A0A3Q2U474 Ig-like domain-containing protein in Gallus gallus

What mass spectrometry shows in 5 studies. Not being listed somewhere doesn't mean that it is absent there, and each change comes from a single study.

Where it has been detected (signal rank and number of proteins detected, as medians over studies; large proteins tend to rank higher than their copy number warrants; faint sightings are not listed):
* egg yolk | no. 34 of 58 (1 study)
* blood plasma | no. 62 of 160 (1 study)
* midbrain | no. 720 of 5800 (1 study)
* bursa of Fabricius (Gallus gallus with Reticuloendotheliosis virus) | no. 1700 of 5600 (1 study)

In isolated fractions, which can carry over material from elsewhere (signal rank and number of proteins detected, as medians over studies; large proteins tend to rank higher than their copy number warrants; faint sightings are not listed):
* egg yolk, extracellular vesicles | no. 13 of 490 (1 study)